== ROHU_016796 (40S ribosomal protein S9) in Labeo rohita ==

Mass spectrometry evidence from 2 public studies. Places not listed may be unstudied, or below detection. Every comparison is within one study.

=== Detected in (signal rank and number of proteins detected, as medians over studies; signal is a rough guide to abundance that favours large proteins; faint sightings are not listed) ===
• intestine: no. 240 of 2000 (1 study)
• kidney (Labeo rohita with Edwardsiella tarda): no. 340 of 660 (1 study)
• kidney: no. 380 of 820 (1 study)